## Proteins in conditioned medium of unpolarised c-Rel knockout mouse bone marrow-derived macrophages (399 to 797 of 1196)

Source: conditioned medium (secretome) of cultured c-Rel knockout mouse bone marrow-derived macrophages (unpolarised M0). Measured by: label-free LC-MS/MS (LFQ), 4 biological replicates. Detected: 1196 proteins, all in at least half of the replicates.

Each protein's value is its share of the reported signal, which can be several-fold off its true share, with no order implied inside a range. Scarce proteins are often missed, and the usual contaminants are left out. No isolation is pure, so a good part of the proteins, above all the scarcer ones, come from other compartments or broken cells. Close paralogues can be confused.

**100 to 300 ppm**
- Acaa2 – 3-ketoacyl-CoA thiolase, mitochondrial [Q8BWT1]
- Acat2 – Acetyl-CoA acetyltransferase, cytosolic [Q8CAY6]
- Acot7 – Cytosolic acyl coenzyme A thioester hydrolase [Q91V12]
- Acp1 – Low molecular weight phosphotyrosine protein phosphatase [Q9D358]
- Actl6a – Actin-like protein 6A [Q9Z2N8]
- Adsl – Adenylosuccinate lyase [P54822]
- Ahsa1 – Activator of 90 kDa heat shock protein ATPase homolog 1 [Q8BK64]
- Ak2 – Adenylate kinase 2, mitochondrial [Q9WTP6]
- Akr1c13 – Aldo-keto reductase family 1 member C13 [Q8VC28]
- Anxa7 – Annexin A7 [Q07076]
- Ap2a2 – AP-2 complex subunit alpha-2 [P17427]
- Ap2b1 – AP-2 complex subunit beta [Q9DBG3]
- Ap2m1 – AP-2 complex subunit mu [P84091]
- Aprt – Adenine phosphoribosyltransferase [P08030]
- Arcn1 – Coatomer subunit delta [Q5XJY5]
- Arf3/Arf1/Arf2 – ADP-ribosylation factor 3 [P61205]
- Arg1 – Arginase-1 [Q61176]
- Asah1 – Acid ceramidase [Q9WV54]
- Asl – Argininosuccinate lyase [Q91YI0]
- Ass1 – Argininosuccinate synthase [P16460]
- Atp5f1b – ATP synthase F(1) complex catalytic subunit beta, mitochondrial [P56480]
- Atp6v1c1 – V-type proton ATPase subunit C 1 [Q9Z1G3]
- Atp6v1g1 – V-type proton ATPase subunit G 1 [Q9CR51]
- Basp1 – Brain acid soluble protein 1 [Q91XV3]
- Bax – Apoptosis regulator BAX [Q07813]
- Bcat2 – Branched-chain-amino-acid aminotransferase, mitochondrial [O35855]
- Cand1 – Cullin-associated NEDD8-dissociated protein 1 [Q6ZQ38]
- Caprin1 – Caprin-1 [Q60865]
- Cbx3 – Chromobox protein homolog 3 [P23198]
- Ccl9 – C-C motif chemokine 9 [P51670]
- Cd36 – Platelet glycoprotein 4 [Q08857]
- Cdc42 – Cell division control protein 42 homolog [P60766]
- Clta – Clathrin light chain A [O08585]
- Cnbp – CCHC-type zinc finger nucleic acid binding protein [P53996]
- Copb1 – Coatomer subunit beta [Q9JIF7]
- Copb2 – Coatomer subunit beta' [O55029]
- Coro7 – Coronin-7 [Q9D2V7]
- Creg1 – Protein CREG1 [O88668]
- Cse1l – Exportin-2 [Q9ERK4]
- Csf1r – Macrophage colony-stimulating factor 1 receptor [P09581]
- Csrp1 – Cysteine and glycine-rich protein 1 [P97315]
- Cycs – Cytochrome c, somatic [P62897]
- Cyfip1 – Cytoplasmic FMR1-interacting protein 1 [Q7TMB8]
- Dab2 – Disabled homolog 2 [P98078]
- Dhfr – Dihydrofolate reductase [P00375]
- Dld – Dihydrolipoyl dehydrogenase, mitochondrial [O08749]
- Dnase2 – Deoxyribonuclease-2-alpha [P56542]
- Dstn – Destrin [Q9R0P5]
- Dync1i2 – Cytoplasmic dynein 1 intermediate chain 2 [O88487]
- Eea1 – Early endosome antigen 1 [Q8BL66]
- Eif1ax – Eukaryotic translation initiation factor 1A, X-chromosomal [Q8BMJ3]
- Eif2s1 – Eukaryotic translation initiation factor 2 subunit 1 [Q6ZWX6]
- Eif2s3x – Eukaryotic translation initiation factor 2 subunit 3, X-linked [Q9Z0N1]
- Eif3d – Eukaryotic translation initiation factor 3 subunit D [O70194]
- Eif3e – Eukaryotic translation initiation factor 3 subunit E [P60229]
- Eif3i – Eukaryotic translation initiation factor 3 subunit I [Q9QZD9]
- Eprs1 – Bifunctional glutamate/proline--tRNA ligase [Q8CGC7]
- Erh – Enhancer of rudimentary homolog [P84089]
- Ezr – Ezrin [P26040]
- Fhl3 – Four and a half LIM domains protein 3 [Q9R059]
- Flii – Protein flightless-1 homolog [Q9JJ28]
- G3bp1 – Ras GTPase-activating protein-binding protein 1 [P97855]
- Galns – N-acetylgalactosamine-6-sulfatase [Q571E4]
- Gart – Trifunctional purine biosynthetic protein adenosine-3 [Q64737]
- Gbe1 – 1,4-alpha-glucan-branching enzyme [Q9D6Y9]
- Gclc – Glutamate--cysteine ligase catalytic subunit [P97494]
- Gdi1 – Rab GDP dissociation inhibitor alpha [P50396]
- Glb1 – Beta-galactosidase [P23780]
- Glrx3 – Glutaredoxin-3 [Q9CQM9]
- Gmfb – Glia maturation factor beta [Q9CQI3]
- Gmfg – Glia maturation factor gamma [Q9ERL7]
- Gnb1 – Guanine nucleotide-binding protein G(I)/G(S)/G(T) subunit beta-1 [P62874]
- Grb2 – Growth factor receptor-bound protein 2 [Q60631]
- Gss – Glutathione synthetase [P51855]
- H2-D1/H2-L – H-2 class I histocompatibility antigen, D-B alpha chain [P01899]
- Hmox1 – Heme oxygenase 1 [P14901]
- Hnrnpc – Heterogeneous nuclear ribonucleoproteins C1/C2 [Q9Z204]
- Hnrnph1 – Heterogeneous nuclear ribonucleoprotein H [O35737]
- Hnrnpl – Heterogeneous nuclear ribonucleoprotein L [Q8R081]
- Hspa9 – Stress-70 protein, mitochondrial [P38647]
- Hyi – Putative hydroxypyruvate isomerase [Q8R1F5]
- Idh2 – Isocitrate dehydrogenase [NADP], mitochondrial [P54071]
- Ifi204 – Interferon-activable protein 204 [P0DOV2]
- Impa1 – Inositol monophosphatase 1 [O55023]
- Impdh2 – Inosine-5'-monophosphate dehydrogenase 2 [P24547]
- Itgam – Integrin alpha-M [P05555]
- Kars1 – Lysine--tRNA ligase [Q99MN1]
- Kctd12 – BTB/POZ domain-containing protein KCTD12 [Q6WVG3]
- Lamp1 – Lysosome-associated membrane glycoprotein 1 [P11438]
- Man2b2 – Epididymis-specific alpha-mannosidase [O54782]
- Mapk1 – Mitogen-activated protein kinase 1 [P63085]
- Mapk14 – Mitogen-activated protein kinase 14 [P47811]
- Mapre1 – Microtubule-associated protein RP/EB family member 1 [Q61166]
- Memo1 – Protein MEMO1 [Q91VH6]
- Naca – Nascent polypeptide-associated complex subunit alpha [Q60817]
- Naga – Alpha-N-acetylgalactosaminidase [Q9QWR8]
- Nagk – N-acetyl-D-glucosamine kinase [Q9QZ08]
- Nans – N-acetylneuraminate-9-phosphate synthase [Q99J77]
- Nars1 – Asparagine--tRNA ligase, cytoplasmic [Q8BP47]
- Naxe – NAD(P)H-hydrate epimerase [Q8K4Z3]
- Nckap1l – Nck-associated protein 1-like [Q8K1X4]
- Nit2 – Omega-amidase NIT2 [Q9JHW2]
- Npepl1 – Probable aminopeptidase NPEPL1 [Q6NSR8]
- Nrdc – Nardilysin [Q8BHG1]
- Nrp1 – Neuropilin-1 [P97333]
- Nt5c – 5'(3')-deoxyribonucleotidase, cytosolic type [Q9JM14]
- Nucb1 – Nucleobindin-1 [Q02819]
- Nutf2 – Nuclear transport factor 2 [P61971]
- Ola1 – Obg-like ATPase 1 [Q9CZ30]
- Otub1 – Ubiquitin thioesterase OTUB1 [Q7TQI3]
- Pfas – Phosphoribosylformylglycinamidine synthase [Q5SUR0]
- Pfkp – ATP-dependent 6-phosphofructokinase, platelet type [Q9WUA3]
- Pgm2 – Phosphopentomutase [Q7TSV4]
- Plbd2 – Putative phospholipase B-like 2 [Q3TCN2]
- Plcg2 – 1-phosphatidylinositol 4,5-bisphosphate phosphodiesterase gamma-2 [Q8CIH5]
- Pld4 – 5'-3' exonuclease PLD4 [Q8BG07]
- Plek – Pleckstrin [Q9JHK5]
- Ppp2r2a – Serine/threonine-protein phosphatase 2A 55 kDa regulatory subunit B alpha isoform [Q6P1F6]
- Prkcsh – Glucosidase 2 subunit beta [O08795]
- Prmt1 – Protein arginine N-methyltransferase 1 [Q9JIF0]
- Prpf19 – Pre-mRNA-processing factor 19 [Q99KP6]
- Psmb10 – Proteasome subunit beta type-10 [O35955]
- Psmb5 – Proteasome subunit beta type-5 [O55234]
- Psmb9 – Proteasome subunit beta type-9 [P28076]
- Psmc1 – 26S proteasome regulatory subunit 4 [P62192]
- Psmc2 – 26S proteasome regulatory subunit 7 [P46471]
- Psmc3 – 26S proteasome regulatory subunit 6A [O88685]
- Psmc5 – 26S proteasome regulatory subunit 8 [P62196]
- Psmc6 – 26S proteasome regulatory subunit 10B [P62334]
- Psmd1 – 26S proteasome non-ATPase regulatory subunit 1 [Q3TXS7]
- Psmd11 – 26S proteasome non-ATPase regulatory subunit 11 [Q8BG32]
- Psmd12 – 26S proteasome non-ATPase regulatory subunit 12 [Q9D8W5]
- Psmd3 – 26S proteasome non-ATPase regulatory subunit 3 [P14685]
- Ptbp1 – Polypyrimidine tract-binding protein 1 [P17225]
- Ptpa – Serine/threonine-protein phosphatase 2A activator [P58389]
- Q91V76 – Ester hydrolase C11orf54 homolog
- Rab11a/Rab11b – Ras-related protein Rab-11A [P62492]
- Rab1a – Ras-related protein Rab-1A [P62821]
- Rab7a – Ras-related protein Rab-7a [P51150]
- Rbbp4 – Histone-binding protein RBBP4 [Q60972]
- Rbbp7 – Histone-binding protein RBBP7 [Q60973]
- Rcc2 – Protein RCC2 [Q8BK67]
- Rpl13 – Large ribosomal subunit protein eL13 [P47963]
- Rpl15 – Large ribosomal subunit protein eL15 [Q9CZM2]
- Rpl17 – Large ribosomal subunit protein uL22 [Q9CPR4]
- Rpl18 – Large ribosomal subunit protein eL18 [P35980]
- Rpl18a – Large ribosomal subunit protein eL20 [P62717]
- Rpl19 – Large ribosomal subunit protein eL19 [P84099]
- Rpl21 – Large ribosomal subunit protein eL21 [O09167]
- Rpl22 – Large ribosomal subunit protein eL22 [P67984]
- Rpl24 – Large ribosomal subunit protein eL24 [Q8BP67]
- Rpl27a – Large ribosomal subunit protein uL15 [P14115]
- Rpl28 – Large ribosomal subunit protein eL28 [P41105]
- Rplp2 – Large ribosomal subunit protein P2 [P99027]
- Rps14 – Small ribosomal subunit protein uS11 [P62264]
- Rps15 – Small ribosomal subunit protein uS19 [P62843]
- Rps15a – Small ribosomal subunit protein uS8 [P62245]
- Rps17 – Small ribosomal subunit protein eS17 [P63276]
- Rps19 – Small ribosomal subunit protein eS19 [Q9CZX8]
- Rps20 – Small ribosomal subunit protein uS10 [P60867]
- Rps23 – Small ribosomal subunit protein uS12 [P62267]
- Rps25 – Small ribosomal subunit protein eS25 [P62852]
- Rps26 – Small ribosomal subunit protein eS26 [P62855]
- Rps7 – Small ribosomal subunit protein eS7 [P62082]
- S100a11 – Protein S100-A11 [P50543]
- Sae1 – SUMO-activating enzyme subunit 1 [Q9R1T2]
- Sec23b – Protein transport protein Sec23B [Q9D662]
- Selenbp1/Selenbp2 – Methanethiol oxidase [P17563]
- Septin7 – Septin-7 [O55131]
- Septin9 – Septin-9 [Q80UG5]
- Sf3b3 – Splicing factor 3B subunit 3 [Q921M3]
- Sfpq – Splicing factor, proline- and glutamine-rich [Q8VIJ6]
- Snx5 – Sorting nexin-5 [Q9D8U8]
- Snx9 – Sorting nexin-9 [Q91VH2]
- Sod1 – Superoxide dismutase [Cu-Zn] [P08228]
- Srsf2 – Serine/arginine-rich splicing factor 2 [Q62093]
- St13 – Hsc70-interacting protein [Q99L47]
- Strap – Serine-threonine kinase receptor-associated protein [Q9Z1Z2]
- Sub1 – Activated RNA polymerase II transcriptional coactivator p15 [P11031]
- Thop1 – Thimet oligopeptidase [Q8C1A5]
- Tmsb4x – Thymosin beta-4 [P20065]
- Tpd52 – Tumor protein D52 [Q62393]
- Trim28 – Transcription intermediary factor 1-beta [Q62318]
- Tubb6 – Tubulin beta-6 chain [Q922F4]
- Twf1 – Twinfilin-1 [Q91YR1]
- Twf2 – Twinfilin-2 [Q9Z0P5]
- Ube2i – SUMO-conjugating enzyme UBC9 [P63280]
- Ube2n – Ubiquitin-conjugating enzyme E2 N [P61089]
- Ube2v1 – Ubiquitin-conjugating enzyme E2 variant 1 [Q9CZY3]
- Uchl3/Uchl4 – Ubiquitin carboxyl-terminal hydrolase isozyme L3 [Q9JKB1]
- Uggt1 – UDP-glucose:glycoprotein glucosyltransferase 1 [Q6P5E4]
- Ugp2 – UTP--glucose-1-phosphate uridylyltransferase [Q91ZJ5]
- Vars1 – Valine--tRNA ligase [Q9Z1Q9]
- Vav1 – Proto-oncogene vav [P27870]
- Xpo1 – Exportin-1 [Q6P5F9]
- Yars1 – Tyrosine--tRNA ligase, cytoplasmic [Q91WQ3]

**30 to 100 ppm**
- Adprh – ADP-ribosylhydrolase ARH1 [P54923]
- Aimp1 – Aminoacyl tRNA synthase complex-interacting multifunctional protein 1 [P31230]
- Alad – Delta-aminolevulinic acid dehydratase [P10518]
- Aldh16a1 – Aldehyde dehydrogenase family 16 member A1 [Q571I9]
- Aldh7a1 – Alpha-aminoadipic semialdehyde dehydrogenase [Q9DBF1]
- Amdhd2 – N-acetylglucosamine-6-phosphate deacetylase [Q8JZV7]
- Anp32e – Acidic leucine-rich nuclear phosphoprotein 32 family member E [P97822]
- Anpep – Aminopeptidase N [P97449]
- Anxa11 – Annexin A11 [P97384]
- Ap1b1 – AP-1 complex subunit beta-1 [O35643]
- Apbb1ip – Amyloid beta A4 precursor protein-binding family B member 1-interacting protein [Q8R5A3]
- Apip – Methylthioribulose-1-phosphate dehydratase [Q9WVQ5]
- App – Amyloid-beta precursor protein [P12023]
- Arsb – Arylsulfatase B [P50429]
- Atp5f1a – ATP synthase F(1) complex subunit alpha, mitochondrial [Q03265]
- Atp6v1d – V-type proton ATPase subunit D [P57746]
- Banf1 – Barrier-to-autointegration factor [O54962]
- Bin1 – Myc box-dependent-interacting protein 1 [O08539]
- Bpnt1 – 3'(2'),5'-bisphosphate nucleotidase 1 [Q9Z0S1]
- Brox – BRO1 domain-containing protein BROX [Q8K2Q7]
- Btf3 – Transcription factor BTF3 [Q64152]
- Bub3 – Mitotic checkpoint protein BUB3 [Q9WVA3]
- Bzw1 – eIF5-mimic protein 2 [Q9CQC6]
- Cab39 – Calcium-binding protein 39 [Q06138]
- Cacybp – Calcyclin-binding protein [Q9CXW3]
- Calu – Calumenin [O35887]
- Camk2d – Calcium/calmodulin-dependent protein kinase type II subunit delta [Q6PHZ2]
- Cars1 – Cysteine--tRNA ligase, cytoplasmic [Q9ER72]
- Casp8 – Caspase-8 [O89110]
- Cast – Calpastatin [P51125]
- Cbr1 – Carbonyl reductase [NADPH] 1 [P48758]
- Cbx1 – Chromobox protein homolog 1 [P83917]
- Cd5l – CD5 antigen-like [Q9QWK4]
- Cdc37 – Hsp90 co-chaperone Cdc37 [Q61081]
- Cdv3 – Protein CDV3 [Q4VAA2]
- Ciao1 – Probable cytosolic iron-sulfur protein assembly protein CIAO1 [Q99KN2]
- Cope – Coatomer subunit epsilon [O89079]
- Copg1 – Coatomer subunit gamma-1 [Q9QZE5]
- Cryl1 – Lambda-crystallin homolog [Q99KP3]
- Ctbs – Di-N-acetylchitobiase [Q8R242]
- Ctsh – Pro-cathepsin H [P49935]
- Dbnl – Drebrin-like protein [Q62418]
- Dcps – m7GpppX diphosphatase [Q9DAR7]
- Dctn1 – Dynactin subunit 1 [O08788]
- Dctn2 – Dynactin subunit 2 [Q99KJ8]
- Ddx3x/D1Pas1 – ATP-dependent RNA helicase DDX3X [Q62167]
- Ddx5 – Probable ATP-dependent RNA helicase DDX5 [Q61656]
- Dera – Deoxyribose-phosphate aldolase [Q91YP3]
- Dhdh – Trans-1,2-dihydrobenzene-1,2-diol dehydrogenase [Q9DBB8]
- Dhx9 – ATP-dependent RNA helicase A [O70133]
- Dnm2 – Dynamin-2 [P39054]
- Dusp3 – Dual specificity protein phosphatase 3 [Q9D7X3]
- Dynll1 – Dynein light chain 1, cytoplasmic [P63168]
- Dynlrb1 – Dynein light chain roadblock-type 1 [P62627]
- Eci1 – Enoyl-CoA delta isomerase 1, mitochondrial [P42125]
- Ehd1 – EH domain-containing protein 1 [Q9WVK4]
- Ehd4 – EH domain-containing protein 4 [Q9EQP2]
- Eif2a – Eukaryotic translation initiation factor 2A [Q8BJW6]
- Eif3f – Eukaryotic translation initiation factor 3 subunit F [Q9DCH4]
- Eif3g – Eukaryotic translation initiation factor 3 subunit G [Q9Z1D1]
- Eif3h – Eukaryotic translation initiation factor 3 subunit H [Q91WK2]
- Eif3k – Eukaryotic translation initiation factor 3 subunit K [Q9DBZ5]
- Eif3m – Eukaryotic translation initiation factor 3 subunit M [Q99JX4]
- Eif4e – Eukaryotic translation initiation factor 4E [P63073]
- Eif6 – Eukaryotic translation initiation factor 6 [O55135]
- Elavl1 – ELAV-like protein 1 [P70372]
- Eloc – Elongin-C [P83940]
- Eml2 – Echinoderm microtubule-associated protein-like 2 [Q7TNG5]
- Erap1 – Endoplasmic reticulum aminopeptidase 1 [Q9EQH2]
- Erp44 – Endoplasmic reticulum resident protein 44 [Q9D1Q6]
- Evl – Ena/VASP-like protein [P70429]
- Fabp4 – Fatty acid-binding protein, adipocyte [P04117]
- Farsb – Phenylalanine--tRNA ligase beta subunit [Q9WUA2]
- Fkbp2 – Peptidyl-prolyl cis-trans isomerase FKBP2 [P45878]
- Fnbp1 – Formin-binding protein 1 [Q80TY0]
- Galk1 – Galactokinase [Q9R0N0]
- Galm – Galactose mutarotase [Q8K157]
- Gars1 – Glycine--tRNA ligase [Q9CZD3]
- Gatd3 – Glutamine amidotransferase-like class 1 domain-containing protein 3, mitochondrial [Q9D172]
- Gatm – Glycine amidinotransferase, mitochondrial [Q9D964]
- Gda – Guanine deaminase [Q9R111]
- Ggh – Gamma-glutamyl hydrolase [Q9Z0L8]
- Glo1 – Lactoylglutathione lyase [Q9CPU0]
- Gmpr2 – GMP reductase 2 [Q99L27]
- Grn – Progranulin [P28798]
- Gyg1 – Glycogenin-1 [Q9R062]
- H3-3a/H3c2/H3c1/… – Histone H3.3 [P84244]
- Hadh – Hydroxyacyl-coenzyme A dehydrogenase, mitochondrial [Q61425]
- Hagh – Hydroxyacylglutathione hydrolase, mitochondrial [Q99KB8]
- Hip1 – Huntingtin-interacting protein 1 [Q8VD75]
- Hnrnpul2 – Heterogeneous nuclear ribonucleoprotein U-like protein 2 [Q00PI9]
- Hspe1 – 10 kDa heat shock protein, mitochondrial [Q64433]
- Hsph1 – Heat shock protein 105 kDa [Q61699]
- Hyou1 – Hypoxia up-regulated protein 1 [Q9JKR6]
- Iars1 – Isoleucine--tRNA ligase, cytoplasmic [Q8BU30]
- Idi1 – Isopentenyl-diphosphate Delta-isomerase 1 [P58044]
- Isyna1 – Inositol-3-phosphate synthase 1 [Q9JHU9]
- Itpa – Inosine triphosphate pyrophosphatase [Q9D892]
- Kcnab2 – Voltage-gated potassium channel subunit beta-2 [P62482]
- Khsrp – Far upstream element-binding protein 2 [Q3U0V1]
- Kif5b – Kinesin-1 heavy chain [Q61768]
- Lgmn – Legumain [O89017]
- Lipa – Lysosomal acid lipase/cholesteryl ester hydrolase [Q9Z0M5]
- Lrrfip1 – Leucine-rich repeat flightless-interacting protein 1 [Q3UZ39]
- Lxn – Latexin [P70202]
- Man2c1 – Alpha-mannosidase 2C1 [Q91W89]
- Map4 – Microtubule-associated protein 4 [P27546]
- Mat2a – S-adenosylmethionine synthase isoform type-2 [Q3THS6]
- Mcm2 – DNA replication licensing factor MCM2 [P97310]
- Msra – Mitochondrial peptide methionine sulfoxide reductase [Q9D6Y7]
- Mtap – S-methyl-5'-thioadenosine phosphorylase [Q9CQ65]
- Mybbp1a – Myb-binding protein 1A [Q7TPV4]
- Mydgf – Myeloid-derived growth factor [Q9CPT4]
- Myo1f – Unconventional myosin-If [P70248]
- Nap1l4 – Nucleosome assembly protein 1-like 4 [Q78ZA7]
- Ngp – Neutrophilic granule protein [O08692]
- Nln – Neurolysin, mitochondrial [Q91YP2]
- Nmt1 – Glycylpeptide N-tetradecanoyltransferase 1 [O70310]
- Nono – Non-POU domain-containing octamer-binding protein [Q99K48]
- Nsf – Vesicle-fusing ATPase [P46460]
- Nsfl1c – NSFL1 cofactor p47 [Q9CZ44]
- Nudc – Nuclear migration protein nudC [O35685]
- Oat – Ornithine aminotransferase, mitochondrial [P29758]
- Pacsin2 – Protein kinase C and casein kinase substrate in neurons protein 2 [Q9WVE8]
- Pafah1b2 – Platelet-activating factor acetylhydrolase IB subunit alpha2 [Q61206]
- Pcbp1 – Poly(rC)-binding protein 1 [P60335]
- Pea15 – Astrocytic phosphoprotein PEA-15 [Q62048]
- Pfkl – ATP-dependent 6-phosphofructokinase, liver type [P12382]
- Pgp – Glycerol-3-phosphate phosphatase [Q8CHP8]
- Pin4 – Peptidyl-prolyl cis-trans isomerase NIMA-interacting 4 [Q9CWW6]
- Pkp1 – Plakophilin-1 [P97350]
- Pla2g15 – Lysosomal phospholipase A and acyltransferase [Q8VEB4]
- Pls3 – Plastin-3 [Q99K51]
- Pltp – Phospholipid transfer protein [P55065]
- Ppil1 – Peptidyl-prolyl cis-trans isomerase-like 1 [Q9D0W5]
- Ppp6c – Serine/threonine-protein phosphatase 6 catalytic subunit [Q9CQR6]
- Ppt1 – Palmitoyl-protein thioesterase 1 [O88531]
- Prdx3 – Thioredoxin-dependent peroxide reductase, mitochondrial [P20108]
- Prkar1a – cAMP-dependent protein kinase type I-alpha regulatory subunit [Q9DBC7]
- Prps2 – Ribose-phosphate pyrophosphokinase 2 [Q9CS42]
- Psmc4 – 26S proteasome regulatory subunit 6B [P54775]
- Psmd14 – 26S proteasome non-ATPase regulatory subunit 14 [O35593]
- Psmd5 – 26S proteasome non-ATPase regulatory subunit 5 [Q8BJY1]
- Psmd6 – 26S proteasome non-ATPase regulatory subunit 6 [Q99JI4]
- Psmd7 – 26S proteasome non-ATPase regulatory subunit 7 [P26516]
- Ptbp3 – Polypyrimidine tract-binding protein 3 [Q8BHD7]
- Ptms – Parathymosin [Q9D0J8]
- Pura – Transcriptional activator protein Pur-alpha [P42669]
- Purb – Transcriptional regulator protein Pur-beta [O35295]
- Pycr3 – Pyrroline-5-carboxylate reductase 3 [Q9DCC4]
- Rab14 – Ras-related protein Rab-14 [Q91V41]
- Rad23b – UV excision repair protein RAD23 homolog B [P54728]
- Rap1b – Ras-related protein Rap-1b [Q99JI6]
- Rbm8a – RNA-binding protein 8A [Q9CWZ3]
- Rnase4 – Ribonuclease 4 [Q9JJH1]
- Rnf213 – E3 ubiquitin-protein ligase RNF213 [E9Q555]
- Rpl23 – Large ribosomal subunit protein uL14 [P62830]
- Rpl23a – Large ribosomal subunit protein uL23 [P62751]
- Rpl26 – Large ribosomal subunit protein uL24 [P61255]
- Rpl34 – Large ribosomal subunit protein eL34 [Q9D1R9]
- Rpl35a – Large ribosomal subunit protein eL33 [O55142]
- Rpl36a – Large ribosomal subunit protein eL42 [P83882]
- Rpl37a – Large ribosomal subunit protein eL43 [P61514]
- Rpl9 – Large ribosomal subunit protein uL6 [P51410]
- Rps21 – Small ribosomal subunit protein eS21 [Q9CQR2]
- Rps27l – Small ribosomal subunit protein eS27-like [Q6ZWY3]
- Rps28 – Small ribosomal subunit protein eS28 [P62858]
- S100a10 – Protein S100-A10 [P08207]
- S100a8 – Protein S100-A8 [P27005]
- Sars1 – Serine--tRNA ligase, cytoplasmic [P26638]
- Sdcbp – Syntenin-1 [O08992]
- Sec13 – Protein SEC13 homolog [Q9D1M0]
- Septin11 – Septin-11 [Q8C1B7]
- Serbp1 – SERPINE1 mRNA-binding protein 1 [Q9CY58]
- Skap2 – Src kinase-associated phosphoprotein 2 [Q3UND0]
- Smpdl3a – Cyclic GMP-AMP phosphodiesterase SMPDL3A [P70158]
- Snrpd2 – Small nuclear ribonucleoprotein Sm D2 [P62317]
- Snrpd3 – Small nuclear ribonucleoprotein Sm D3 [P62320]
- Snx3 – Sorting nexin-3 [O70492]
- Spp1 – Osteopontin [P10923]
- Sptan1 – Spectrin alpha chain, non-erythrocytic 1 [P16546]
- Sqstm1 – Sequestosome-1 [Q64337]
- Srm – Spermidine synthase [Q64674]
- Srsf3 – Serine/arginine-rich splicing factor 3 [P84104]
- Srsf6 – Serine/arginine-rich splicing factor 6 [Q3TWW8]
- Srsf7 – Serine/arginine-rich splicing factor 7 [Q8BL97]
- Ssb – Lupus La protein homolog [P32067]
- Stab1 – Stabilin-1 [Q8R4Y4]
- Stat1 – Signal transducer and activator of transcription 1 [P42225]
- Supt16h – FACT complex subunit SPT16 [Q920B9]
- Tbcd – Tubulin-specific chaperone D [Q8BYA0]
- Tgfbi – Transforming growth factor-beta-induced protein ig-h3 [P82198]
- Thbs1 – Thrombospondin-1 [P35441]
- Tpm1 – Tropomyosin alpha-1 chain [P58771]
- Tra2b – Transformer-2 protein homolog beta [P62996]
- Tsnax – Translin-associated protein X [Q9QZE7]
- Txndc5 – Thioredoxin domain-containing protein 5 [Q91W90]
- Uba2 – SUMO-activating enzyme subunit 2 [Q9Z1F9]
- Ubr4 – E3 ubiquitin-protein ligase UBR4 [A2AN08]
- Usp9x – Ubiquitin carboxyl-terminal hydrolase 9X [P70398]
- Vta1 – Vacuolar protein sorting-associated protein VTA1 homolog [Q9CR26]
- Wars1 – Tryptophan--tRNA ligase, cytoplasmic [P32921]
- Wasf2 – Actin-binding protein WASF2 [Q8BH43]